SAOUHSC_01468 – YpoC-like domain-containing protein in Staphylococcus aureus [Q2FYH9]

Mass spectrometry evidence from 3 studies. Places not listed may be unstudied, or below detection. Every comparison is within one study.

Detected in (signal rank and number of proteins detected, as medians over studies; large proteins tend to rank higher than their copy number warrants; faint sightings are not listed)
cultured cells | no. 1000 of 1500 (3 studies, 990 to 1100)

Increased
Staphylococcus aureus NCTC 8325 cultures in stationary growth phase; 3.13 µM I16 vs DMSO, stationary phase: 1.8× (n=3)

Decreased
ciprofloxacin-resistant Staphylococcus aureus (strain NCTC 8325 background); A549 cell infection environment vs TSB medium: 1.6× (n=3)
ciprofloxacin-sensitive Staphylococcus aureus (strain NCTC 8325 background); A549 cell infection environment vs TSB medium: 2× (n=3)